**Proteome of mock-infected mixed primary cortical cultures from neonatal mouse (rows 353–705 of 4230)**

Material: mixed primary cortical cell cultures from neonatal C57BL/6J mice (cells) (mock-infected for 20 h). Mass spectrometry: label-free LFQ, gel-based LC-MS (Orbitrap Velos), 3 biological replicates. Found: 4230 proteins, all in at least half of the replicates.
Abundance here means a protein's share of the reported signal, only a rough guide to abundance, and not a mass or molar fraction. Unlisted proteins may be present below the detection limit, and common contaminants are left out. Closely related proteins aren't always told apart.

{"gene": "Cbr1", "accession": "P48758", "share (%)": 0.047}
{"gene": "Actr1a", "accession": "P61164", "share (%)": 0.047}
{"gene": "Eif3a", "accession": "P23116", "share (%)": 0.047}
{"gene": "Eftud2", "accession": "O08810", "share (%)": 0.047}
{"gene": "Rpl22", "accession": "P67984", "share (%)": 0.047}
{"gene": "Ipo5", "accession": "Q8BKC5", "share (%)": 0.046}
{"gene": "Flnc", "accession": "Q8VHX6", "share (%)": 0.046}
{"gene": "Psmb2", "accession": "Q9R1P3", "share (%)": 0.046}
{"gene": "Nap1l4", "accession": "Q78ZA7", "share (%)": 0.046}
{"gene": "Atp5mf", "accession": "P56135", "share (%)": 0.046}
{"gene": "Pcbp2", "accession": "Q61990", "share (%)": 0.046}
{"gene": "Skp1", "accession": "Q9WTX5", "share (%)": 0.046}
{"gene": "Otub1", "accession": "Q7TQI3", "share (%)": 0.046}
{"gene": "Cat", "accession": "P24270", "share (%)": 0.045}
{"gene": "Map2", "accession": "P20357", "share (%)": 0.045}
{"gene": "Acat2", "accession": "Q8CAY6", "share (%)": 0.045}
{"gene": "Ddx3x/D1Pas1", "accession": "Q62167", "share (%)": 0.045}
{"gene": "Hnrnpf", "accession": "Q9Z2X1", "share (%)": 0.045}
{"gene": "Nln", "accession": "Q91YP2", "share (%)": 0.045}
{"gene": "Hmgb3", "accession": "O54879", "share (%)": 0.045}
{"gene": "Actr2", "accession": "P61161", "share (%)": 0.044}
{"gene": "Septin11", "accession": "Q8C1B7", "share (%)": 0.044}
{"gene": "Eprs1", "accession": "Q8CGC7", "share (%)": 0.044}
{"gene": "Acsf2", "accession": "Q8VCW8", "share (%)": 0.044}
{"gene": "Pgm1", "accession": "Q9D0F9", "share (%)": 0.044}
{"gene": "Hmgcs1", "accession": "Q8JZK9", "share (%)": 0.044}
{"gene": "Septin2", "accession": "P42208", "share (%)": 0.044}
{"gene": "Psmb3", "accession": "Q9R1P1", "share (%)": 0.044}
{"gene": "Hsph1", "accession": "Q61699", "share (%)": 0.043}
{"gene": "Acadl", "accession": "P51174", "share (%)": 0.043}
{"gene": "Lrpprc", "accession": "Q6PB66", "share (%)": 0.043}
{"gene": "Dpysl4", "accession": "O35098", "share (%)": 0.043}
{"gene": "Hadh", "accession": "Q61425", "share (%)": 0.043}
{"gene": "Dstn", "accession": "Q9R0P5", "share (%)": 0.043}
{"gene": "Psmb7", "accession": "P70195", "share (%)": 0.043}
{"gene": "Arpc3", "accession": "Q9JM76", "share (%)": 0.043}
{"gene": "Acaa2", "accession": "Q8BWT1", "share (%)": 0.042}
{"gene": "Myo6", "accession": "Q64331", "share (%)": 0.042}
{"gene": "Fdps", "accession": "Q920E5", "share (%)": 0.042}
{"gene": "Dars1", "accession": "Q922B2", "share (%)": 0.042}
{"gene": "Rab5c", "accession": "P35278", "share (%)": 0.042}
{"gene": "Tpr", "accession": "F6ZDS4", "share (%)": 0.042}
{"gene": "Aars1", "accession": "Q8BGQ7", "share (%)": 0.042}
{"gene": "Psmb6", "accession": "Q60692", "share (%)": 0.042}
{"gene": "Ddx39b", "accession": "Q9Z1N5", "share (%)": 0.042}
{"gene": "Hsd17b10", "accession": "O08756", "share (%)": 0.042}
{"gene": "Vars1", "accession": "Q9Z1Q9", "share (%)": 0.042}
{"gene": "Pgls", "accession": "Q9CQ60", "share (%)": 0.042}
{"gene": "Clic1", "accession": "Q9Z1Q5", "share (%)": 0.042}
{"gene": "Psmd13", "accession": "Q9WVJ2", "share (%)": 0.041}
{"gene": "Pgrmc1", "accession": "O55022", "share (%)": 0.041}
{"gene": "Ppp1ca", "accession": "P62137", "share (%)": 0.04}
{"gene": "Ivd", "accession": "Q9JHI5", "share (%)": 0.04}
{"gene": "Uqcrb", "accession": "Q9D855", "share (%)": 0.04}
{"gene": "Blmh", "accession": "Q8R016", "share (%)": 0.04}
{"gene": "Dctn1", "accession": "O08788", "share (%)": 0.04}
{"gene": "Rab14", "accession": "Q91V41", "share (%)": 0.04}
{"gene": "Rpl27", "accession": "P61358", "share (%)": 0.039}
{"gene": "Asrgl1", "accession": "Q8C0M9", "share (%)": 0.039}
{"gene": "Ddah2", "accession": "Q99LD8", "share (%)": 0.039}
{"gene": "Ruvbl2", "accession": "Q9WTM5", "share (%)": 0.039}
{"gene": "Ppp2cb", "accession": "P62715", "share (%)": 0.039}
{"gene": "Cnn3", "accession": "Q9DAW9", "share (%)": 0.039}
{"gene": "Rpl4", "accession": "Q9D8E6", "share (%)": 0.038}
{"gene": "St13", "accession": "Q99L47", "share (%)": 0.038}
{"gene": "Aldh7a1", "accession": "Q9DBF1", "share (%)": 0.038}
{"gene": "Ddx5", "accession": "Q61656", "share (%)": 0.038}
{"gene": "Glg1", "accession": "Q61543", "share (%)": 0.038}
{"gene": "Hspa4l", "accession": "P48722", "share (%)": 0.038}
{"gene": "Rps12", "accession": "P63323", "share (%)": 0.038}
{"gene": "Akr1b1", "accession": "P45376", "share (%)": 0.038}
{"gene": "Lamp2", "accession": "P17047", "share (%)": 0.038}
{"gene": "Pcbp1", "accession": "P60335", "share (%)": 0.037}
{"gene": "Ddb1", "accession": "Q3U1J4", "share (%)": 0.037}
{"gene": "Lap3", "accession": "Q9CPY7", "share (%)": 0.037}
{"gene": "Fus", "accession": "P56959", "share (%)": 0.037}
{"gene": "Prpf8", "accession": "Q99PV0", "share (%)": 0.037}
{"gene": "Naca", "accession": "Q60817", "share (%)": 0.037}
{"gene": "Rab2a", "accession": "P53994", "share (%)": 0.037}
{"gene": "Gm2a", "accession": "Q60648", "share (%)": 0.037}
{"gene": "Rpl9", "accession": "P51410", "share (%)": 0.037}
{"gene": "Afg2a", "accession": "Q3UMC0", "share (%)": 0.037}
{"gene": "G6pdx", "accession": "Q00612", "share (%)": 0.037}
{"gene": "Rdx", "accession": "P26043", "share (%)": 0.037}
{"gene": "Atic", "accession": "Q9CWJ9", "share (%)": 0.037}
{"gene": "Hnrnpm", "accession": "Q9D0E1", "share (%)": 0.036}
{"gene": "Rpl18a", "accession": "P62717", "share (%)": 0.036}
{"gene": "Dnpep", "accession": "Q9Z2W0", "share (%)": 0.036}
{"gene": "Lta4h", "accession": "P24527", "share (%)": 0.036}
{"gene": "Ndufb4", "accession": "Q9CQC7", "share (%)": 0.036}
{"gene": "Rps16", "accession": "P14131", "share (%)": 0.036}
{"gene": "Rps8", "accession": "P62242", "share (%)": 0.035}
{"gene": "Acsbg1", "accession": "Q99PU5", "share (%)": 0.035}
{"gene": "Sf3b3", "accession": "Q921M3", "share (%)": 0.035}
{"gene": "Psmc3", "accession": "O88685", "share (%)": 0.035}
{"gene": "Ssb", "accession": "P32067", "share (%)": 0.035}
{"gene": "Acad9", "accession": "Q8JZN5", "share (%)": 0.035}
{"gene": "Pitpna", "accession": "P53810", "share (%)": 0.035}
{"gene": "Park7", "accession": "Q99LX0", "share (%)": 0.035}
{"gene": "Nsfl1c", "accession": "Q9CZ44", "share (%)": 0.035}
{"gene": "Tfrc", "accession": "Q62351", "share (%)": 0.035}
{"gene": "Nudt21", "accession": "Q9CQF3", "share (%)": 0.035}
{"gene": "Glul", "accession": "P15105", "share (%)": 0.035}
{"gene": "Rps14", "accession": "P62264", "share (%)": 0.035}
{"gene": "Septin9", "accession": "Q80UG5", "share (%)": 0.035}
{"gene": "Kif5b", "accession": "Q61768", "share (%)": 0.035}
{"gene": "Prkcsh", "accession": "O08795", "share (%)": 0.034}
{"gene": "Cotl1", "accession": "Q9CQI6", "share (%)": 0.034}
{"gene": "Kars1", "accession": "Q99MN1", "share (%)": 0.034}
{"gene": "Rtn3", "accession": "Q9ES97", "share (%)": 0.034}
{"gene": "Cacybp", "accession": "Q9CXW3", "share (%)": 0.034}
{"gene": "Psmd1", "accession": "Q3TXS7", "share (%)": 0.034}
{"gene": "Prpf19", "accession": "Q99KP6", "share (%)": 0.034}
{"gene": "Xpo1", "accession": "Q6P5F9", "share (%)": 0.034}
{"gene": "Copb1", "accession": "Q9JIF7", "share (%)": 0.034}
{"gene": "Matr3", "accession": "Q8K310", "share (%)": 0.034}
{"gene": "Dclk1", "accession": "Q9JLM8", "share (%)": 0.034}
{"gene": "Rap1gds1", "accession": "E9Q912", "share (%)": 0.033}
{"gene": "Smc1a", "accession": "Q9CU62", "share (%)": 0.033}
{"gene": "Gsr", "accession": "P47791", "share (%)": 0.033}
{"gene": "Por", "accession": "P37040", "share (%)": 0.033}
{"gene": "Capzb", "accession": "P47757", "share (%)": 0.033}
{"gene": "Sf3b1", "accession": "Q99NB9", "share (%)": 0.033}
{"gene": "Ola1", "accession": "Q9CZ30", "share (%)": 0.033}
{"gene": "Eef1d", "accession": "P57776", "share (%)": 0.033}
{"gene": "Rida", "accession": "P52760", "share (%)": 0.033}
{"gene": "Rap1b", "accession": "Q99JI6", "share (%)": 0.033}
{"gene": "Lrrc59", "accession": "Q922Q8", "share (%)": 0.033}
{"gene": "Psmd3", "accession": "P14685", "share (%)": 0.033}
{"gene": "Ap1b1", "accession": "O35643", "share (%)": 0.033}
{"gene": "Ndufa8", "accession": "Q9DCJ5", "share (%)": 0.033}
{"gene": "Dctn2", "accession": "Q99KJ8", "share (%)": 0.033}
{"gene": "Dcps", "accession": "Q9DAR7", "share (%)": 0.033}
{"gene": "Psme1", "accession": "P97371", "share (%)": 0.033}
{"gene": "Srsf2", "accession": "Q62093", "share (%)": 0.033}
{"gene": "Ran", "accession": "P62827", "share (%)": 0.032}
{"gene": "Trim2", "accession": "Q9ESN6", "share (%)": 0.032}
{"gene": "Hyou1", "accession": "Q9JKR6", "share (%)": 0.032}
{"gene": "Upf1", "accession": "Q9EPU0", "share (%)": 0.032}
{"gene": "Psap", "accession": "Q61207", "share (%)": 0.032}
{"gene": "Hint1", "accession": "P70349", "share (%)": 0.032}
{"gene": "Actc1/Actg2/Acta2/…", "accession": "P68033", "share (%)": 0.032}
{"gene": "Hnrnpa0", "accession": "Q9CX86", "share (%)": 0.032}
{"gene": "Snrpd3", "accession": "P62320", "share (%)": 0.032}
{"gene": "Ak3", "accession": "Q9WTP7", "share (%)": 0.032}
{"gene": "Cbx3", "accession": "P23198", "share (%)": 0.032}
{"gene": "Fubp1", "accession": "Q91WJ8", "share (%)": 0.032}
{"gene": "Cyb5b", "accession": "Q9CQX2", "share (%)": 0.032}
{"gene": "Ppp1r7", "accession": "Q3UM45", "share (%)": 0.032}
{"gene": "Hsd17b12", "accession": "O70503", "share (%)": 0.032}
{"gene": "Dcx", "accession": "O88809", "share (%)": 0.032}
{"gene": "Stmn2", "accession": "P55821", "share (%)": 0.032}
{"gene": "Ptms", "accession": "Q9D0J8", "share (%)": 0.032}
{"gene": "Dbn1", "accession": "Q9QXS6", "share (%)": 0.032}
{"gene": "Prmt1", "accession": "Q9JIF0", "share (%)": 0.031}
{"gene": "Nes", "accession": "Q6P5H2", "share (%)": 0.031}
{"gene": "Atr", "accession": "Q9JKK8", "share (%)": 0.031}
{"gene": "Eif3b", "accession": "Q8JZQ9", "share (%)": 0.031}
{"gene": "Rps25", "accession": "P62852", "share (%)": 0.031}
{"gene": "Rtcb", "accession": "Q99LF4", "share (%)": 0.031}
{"gene": "Erh", "accession": "P84089", "share (%)": 0.031}
{"gene": "Txndc5", "accession": "Q91W90", "share (%)": 0.031}
{"gene": "Api5", "accession": "O35841", "share (%)": 0.031}
{"gene": "Dpp3", "accession": "Q99KK7", "share (%)": 0.031}
{"gene": "Ube2l3", "accession": "P68037", "share (%)": 0.031}
{"gene": "Aldh5a1", "accession": "Q8BWF0", "share (%)": 0.03}
{"gene": "Esd", "accession": "Q9R0P3", "share (%)": 0.03}
{"gene": "C1qbp", "accession": "O35658", "share (%)": 0.03}
{"gene": "Lmna", "accession": "P48678", "share (%)": 0.03}
{"gene": "Numa1", "accession": "E9Q7G0", "share (%)": 0.03}
{"gene": "Ndufa10", "accession": "Q99LC3", "share (%)": 0.03}
{"gene": "Atp6v0d1", "accession": "P51863", "share (%)": 0.03}
{"gene": "Me1", "accession": "P06801", "share (%)": 0.03}
{"gene": "Hars1", "accession": "Q61035", "share (%)": 0.03}
{"gene": "Fis1", "accession": "Q9CQ92", "share (%)": 0.03}
{"gene": "Atxn10", "accession": "P28658", "share (%)": 0.03}
{"gene": "Echs1", "accession": "Q8BH95", "share (%)": 0.03}
{"gene": "Ckap5", "accession": "A2AGT5", "share (%)": 0.03}
{"gene": "Gars1", "accession": "Q9CZD3", "share (%)": 0.03}
{"gene": "Dhx15", "accession": "O35286", "share (%)": 0.03}
{"gene": "Glrx3", "accession": "Q9CQM9", "share (%)": 0.03}
{"gene": "Acadvl", "accession": "P50544", "share (%)": 0.029}
{"gene": "Dlat", "accession": "Q8BMF4", "share (%)": 0.029}
{"gene": "Ak2", "accession": "Q9WTP6", "share (%)": 0.029}
{"gene": "Tmpo", "accession": "Q61029", "share (%)": 0.029}
{"gene": "Glod4", "accession": "Q9CPV4", "share (%)": 0.029}
{"gene": "Impa1", "accession": "O55023", "share (%)": 0.029}
{"gene": "Ap1g1", "accession": "P22892", "share (%)": 0.029}
{"gene": "Psmd12", "accession": "Q9D8W5", "share (%)": 0.029}
{"gene": "Fkbp4", "accession": "P30416", "share (%)": 0.028}
{"gene": "Prep", "accession": "Q9QUR6", "share (%)": 0.028}
{"gene": "Smc3", "accession": "Q9CW03", "share (%)": 0.028}
{"gene": "Pdhb", "accession": "Q9D051", "share (%)": 0.028}
{"gene": "Srsf7", "accession": "Q8BL97", "share (%)": 0.028}
{"gene": "Coro1c", "accession": "Q9WUM4", "share (%)": 0.028}
{"gene": "Aprt", "accession": "P08030", "share (%)": 0.028}
{"gene": "Nap1l1", "accession": "P28656", "share (%)": 0.028}
{"gene": "Fkbp3", "accession": "Q62446", "share (%)": 0.028}
{"gene": "Gstm5", "accession": "P48774", "share (%)": 0.028}
{"gene": "Pcca", "accession": "Q91ZA3", "share (%)": 0.028}
{"gene": "Yars1", "accession": "Q91WQ3", "share (%)": 0.028}
{"gene": "Ddx1", "accession": "Q91VR5", "share (%)": 0.028}
{"gene": "Khsrp", "accession": "Q3U0V1", "share (%)": 0.028}
{"gene": "Pa2g4", "accession": "P50580", "share (%)": 0.028}
{"gene": "Rps3a", "accession": "P97351", "share (%)": 0.028}
{"gene": "Ndufb10", "accession": "Q9DCS9", "share (%)": 0.028}
{"gene": "Lrpap1", "accession": "P55302", "share (%)": 0.027}
{"gene": "Rps7", "accession": "P62082", "share (%)": 0.027}
{"gene": "Acaa1a/Acaa1b", "accession": "Q921H8", "share (%)": 0.027}
{"gene": "Trim28", "accession": "Q62318", "share (%)": 0.027}
{"gene": "Snrpa", "accession": "Q62189", "share (%)": 0.027}
{"gene": "Rpl13", "accession": "P47963", "share (%)": 0.027}
{"gene": "Snrnp200", "accession": "Q6P4T2", "share (%)": 0.027}
{"gene": "Eif4a2", "accession": "P10630", "share (%)": 0.027}
{"gene": "Rab6a", "accession": "P35279", "share (%)": 0.027}
{"gene": "Kpna3", "accession": "O35344", "share (%)": 0.027}
{"gene": "Eif2s3x", "accession": "Q9Z0N1", "share (%)": 0.027}
{"gene": "Smarcc2", "accession": "Q6PDG5", "share (%)": 0.027}
{"gene": "Ppa1", "accession": "Q9D819", "share (%)": 0.027}
{"gene": "Mtpn", "accession": "P62774", "share (%)": 0.027}
{"gene": "Khdrbs1", "accession": "Q60749", "share (%)": 0.026}
{"gene": "Ndufv2", "accession": "Q9D6J6", "share (%)": 0.026}
{"gene": "Psip1", "accession": "Q99JF8", "share (%)": 0.026}
{"gene": "Ddx17", "accession": "Q501J6", "share (%)": 0.026}
{"gene": "Eci1", "accession": "P42125", "share (%)": 0.026}
{"gene": "Bsg", "accession": "P18572", "share (%)": 0.026}
{"gene": "Cmpk1", "accession": "Q9DBP5", "share (%)": 0.026}
{"gene": "Nomo1", "accession": "Q6GQT9", "share (%)": 0.026}
{"gene": "Arl8a", "accession": "Q8VEH3", "share (%)": 0.026}
{"gene": "Ap2a1", "accession": "P17426", "share (%)": 0.026}
{"gene": "Ppid", "accession": "Q9CR16", "share (%)": 0.026}
{"gene": "Twf1", "accession": "Q91YR1", "share (%)": 0.026}
{"gene": "Arl3", "accession": "Q9WUL7", "share (%)": 0.026}
{"gene": "Uqcrfs1", "accession": "Q9CR68", "share (%)": 0.026}
{"gene": "Hdgf", "accession": "P51859", "share (%)": 0.026}
{"gene": "H3-3a/H3-5", "accession": "P84244", "share (%)": 0.026}
{"gene": "Mat2a", "accession": "Q3THS6", "share (%)": 0.026}
{"gene": "Rps20", "accession": "P60867", "share (%)": 0.026}
{"gene": "Iqgap1", "accession": "Q9JKF1", "share (%)": 0.025}
{"gene": "Ndufv1", "accession": "Q91YT0", "share (%)": 0.025}
{"gene": "Pla2g7", "accession": "Q60963", "share (%)": 0.025}
{"gene": "Rps17", "accession": "P63276", "share (%)": 0.025}
{"gene": "Ank2", "accession": "Q8C8R3", "share (%)": 0.025}
{"gene": "Psph", "accession": "Q99LS3", "share (%)": 0.025}
{"gene": "Pdha1", "accession": "P35486", "share (%)": 0.025}
{"gene": "Plxnb2", "accession": "B2RXS4", "share (%)": 0.025}
{"gene": "Tardbp", "accession": "Q921F2", "share (%)": 0.025}
{"gene": "Lxn", "accession": "P70202", "share (%)": 0.025}
{"gene": "Scp2", "accession": "P32020", "share (%)": 0.025}
{"gene": "Etfdh", "accession": "Q921G7", "share (%)": 0.025}
{"gene": "Atp6v1e1", "accession": "P50518", "share (%)": 0.025}
{"gene": "Pccb", "accession": "Q99MN9", "share (%)": 0.025}
{"gene": "Atp5mg", "accession": "Q9CPQ8", "share (%)": 0.025}
{"gene": "Sars1", "accession": "P26638", "share (%)": 0.025}
{"gene": "Tpp2", "accession": "Q64514", "share (%)": 0.025}
{"gene": "Psmd6", "accession": "Q99JI4", "share (%)": 0.025}
{"gene": "Myo18a", "accession": "Q9JMH9", "share (%)": 0.025}
{"gene": "Ahnak", "accession": "E9Q616", "share (%)": 0.024}
{"gene": "Mfge8", "accession": "P21956", "share (%)": 0.024}
{"gene": "Pdxk", "accession": "Q8K183", "share (%)": 0.024}
{"gene": "H1-3", "accession": "P43277", "share (%)": 0.024}
{"gene": "Itgav", "accession": "P43406", "share (%)": 0.024}
{"gene": "Rpl11", "accession": "Q9CXW4", "share (%)": 0.024}
{"gene": "Naxe", "accession": "Q8K4Z3", "share (%)": 0.024}
{"gene": "Dcakd", "accession": "Q8BHC4", "share (%)": 0.024}
{"gene": "Psmb4", "accession": "P99026", "share (%)": 0.024}
{"gene": "Cops3", "accession": "O88543", "share (%)": 0.024}
{"gene": "Capza1", "accession": "P47753", "share (%)": 0.024}
{"gene": "Mapt", "accession": "P10637", "share (%)": 0.024}
{"gene": "Fth1", "accession": "P09528", "share (%)": 0.024}
{"gene": "Bub3", "accession": "Q9WVA3", "share (%)": 0.024}
{"gene": "Cox5b", "accession": "P19536", "share (%)": 0.024}
{"gene": "Reep5", "accession": "G3X8R0", "share (%)": 0.024}
{"gene": "Rab31", "accession": "Q921E2", "share (%)": 0.024}
{"gene": "Psmc2", "accession": "P46471", "share (%)": 0.024}
{"gene": "Psmc4", "accession": "P54775", "share (%)": 0.024}
{"gene": "Copa", "accession": "Q8CIE6", "share (%)": 0.023}
{"gene": "Gnaq", "accession": "P21279", "share (%)": 0.023}
{"gene": "Slc25a18", "accession": "Q9DB41", "share (%)": 0.023}
{"gene": "Psmd7", "accession": "P26516", "share (%)": 0.023}
{"gene": "Qki", "accession": "Q9QYS9", "share (%)": 0.023}
{"gene": "Pitrm1", "accession": "Q8K411", "share (%)": 0.023}
{"gene": "Gnb2", "accession": "P62880", "share (%)": 0.023}
{"gene": "Cars1", "accession": "Q9ER72", "share (%)": 0.023}
{"gene": "Cops4", "accession": "O88544", "share (%)": 0.023}
{"gene": "Nedd4", "accession": "P46935", "share (%)": 0.023}
{"gene": "Ktn1", "accession": "Q61595", "share (%)": 0.023}
{"gene": "Calb2", "accession": "Q08331", "share (%)": 0.023}
{"gene": "Sucla2", "accession": "Q9Z2I9", "share (%)": 0.023}
{"gene": "Uso1", "accession": "Q9Z1Z0", "share (%)": 0.023}
{"gene": "Gdpd1", "accession": "Q9CRY7", "share (%)": 0.023}
{"gene": "Nasp", "accession": "Q99MD9", "share (%)": 0.023}
{"gene": "Txnl1", "accession": "Q8CDN6", "share (%)": 0.023}
{"gene": "Eif4a3", "accession": "Q91VC3", "share (%)": 0.023}
{"gene": "Pafah1b1", "accession": "P63005", "share (%)": 0.023}
{"gene": "Arcn1", "accession": "Q5XJY5", "share (%)": 0.023}
{"gene": "Copg1", "accession": "Q9QZE5", "share (%)": 0.023}
{"gene": "Gpm6a", "accession": "P35802", "share (%)": 0.022}
{"gene": "RTRAF", "accession": "Q9CQE8", "share (%)": 0.022}
{"gene": "Rrbp1", "accession": "Q99PL5", "share (%)": 0.022}
{"gene": "Grb2", "accession": "Q60631", "share (%)": 0.022}
{"gene": "Get3", "accession": "O54984", "share (%)": 0.022}
{"gene": "Paics", "accession": "Q9DCL9", "share (%)": 0.022}
{"gene": "Oplah", "accession": "Q8K010", "share (%)": 0.022}
{"gene": "Sar1a", "accession": "P36536", "share (%)": 0.022}
{"gene": "Rpl13a", "accession": "P19253", "share (%)": 0.022}
{"gene": "Eif3e", "accession": "P60229", "share (%)": 0.022}
{"gene": "Ndufa13", "accession": "Q9ERS2", "share (%)": 0.022}
{"gene": "Psmc5", "accession": "P62196", "share (%)": 0.022}
{"gene": "Ube2k", "accession": "P61087", "share (%)": 0.022}
{"gene": "Fkbp1a", "accession": "P26883", "share (%)": 0.022}
{"gene": "Gap43", "accession": "P06837", "share (%)": 0.022}
{"gene": "Nt5dc3", "accession": "Q3UHB1", "share (%)": 0.022}
{"gene": "Ppp1cb", "accession": "P62141", "share (%)": 0.022}
{"gene": "Top1", "accession": "Q04750", "share (%)": 0.022}
{"gene": "Atp1b2", "accession": "P14231", "share (%)": 0.022}
{"gene": "Gda", "accession": "Q9R111", "share (%)": 0.022}
{"gene": "Stoml2", "accession": "Q99JB2", "share (%)": 0.022}
{"gene": "Bax", "accession": "Q07813", "share (%)": 0.022}
{"gene": "Dnm1l", "accession": "Q8K1M6", "share (%)": 0.022}
{"gene": "Eno2", "accession": "P17183", "share (%)": 0.021}
{"gene": "Tst", "accession": "P52196", "share (%)": 0.021}
{"gene": "Iars1", "accession": "Q8BU30", "share (%)": 0.021}
{"gene": "Nrdc", "accession": "Q8BHG1", "share (%)": 0.021}
{"gene": "Puf60", "accession": "Q3UEB3", "share (%)": 0.021}
{"gene": "Mlec", "accession": "Q6ZQI3", "share (%)": 0.021}
{"gene": "Atp6v0a1", "accession": "Q9Z1G4", "share (%)": 0.021}
{"gene": "Psmc6", "accession": "P62334", "share (%)": 0.021}
{"gene": "Pcna", "accession": "P17918", "share (%)": 0.021}
{"gene": "Parp1", "accession": "P11103", "share (%)": 0.021}
{"gene": "Eif4g3", "accession": "Q80XI3", "share (%)": 0.021}
{"gene": "Erp44", "accession": "Q9D1Q6", "share (%)": 0.021}
{"gene": "Ppp3cb", "accession": "P48453", "share (%)": 0.021}
{"gene": "Rars1", "accession": "Q9D0I9", "share (%)": 0.021}
{"gene": "Aldh4a1", "accession": "Q8CHT0", "share (%)": 0.021}
{"gene": "Ccar2", "accession": "Q8VDP4", "share (%)": 0.021}
{"gene": "Nipsnap2", "accession": "O55126", "share (%)": 0.021}
{"gene": "Decr1", "accession": "Q9CQ62", "share (%)": 0.021}
{"gene": "Rala", "accession": "P63321", "share (%)": 0.021}
{"gene": "H1-0", "accession": "P10922", "share (%)": 0.021}
{"gene": "Lman2", "accession": "Q9DBH5", "share (%)": 0.02}
{"gene": "Glo1", "accession": "Q9CPU0", "share (%)": 0.02}
{"gene": "Psmc1", "accession": "P62192", "share (%)": 0.02}
{"gene": "Gcn1", "accession": "E9PVA8", "share (%)": 0.02}
{"gene": "Elavl2", "accession": "Q60899", "share (%)": 0.02}
{"gene": "Pafah1b2", "accession": "Q61206", "share (%)": 0.02}
{"gene": "Aifm1", "accession": "Q9Z0X1", "share (%)": 0.02}
{"gene": "Tra2b", "accession": "P62996", "share (%)": 0.02}
{"gene": "Capza2", "accession": "P47754", "share (%)": 0.02}
{"gene": "Ncstn", "accession": "P57716", "share (%)": 0.02}
{"gene": "Letm1", "accession": "Q9Z2I0", "share (%)": 0.02}
{"gene": "Snrpd2", "accession": "P62317", "share (%)": 0.02}
{"gene": "Tmem43", "accession": "Q9DBS1", "share (%)": 0.02}